Pseudomonas aeruginosa asparagine synthase (glutamine-hydrolyzing) (PA3459)

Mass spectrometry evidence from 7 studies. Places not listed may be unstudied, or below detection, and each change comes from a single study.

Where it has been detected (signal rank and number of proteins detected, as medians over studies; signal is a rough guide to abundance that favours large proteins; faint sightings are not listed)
cultured cells (Pseudomonas aeruginosa with Pseudomonas phage phiKZ)  no. 920 of 3300 (1 study)
cultured cells  no. 1100 of 3500 (6 studies, 460 to 2400)
cultured cells (Pseudomonas aeruginosa with Pseudomonas phage WCHPA-P1)  no. 1800 of 3400 (1 study)

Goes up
Pseudomonas aeruginosa clinical isolate LESB58 grown in cation-adjusted Mueller-Hinton broth | hydrogen peroxide (2 h) vs untreated 2 h control | 3.3× (n=4)
Pseudomonas aeruginosa clinical isolate LESB58 grown in cation-adjusted Mueller-Hinton broth | carbenicillin (4 h) vs untreated 4 h control | 1.8× (n=4)

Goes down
Pseudomonas aeruginosa cultured in LB medium to early stationary phase | oxaborole-resistant mutant 11 vs wild type | 1.6× (n=4)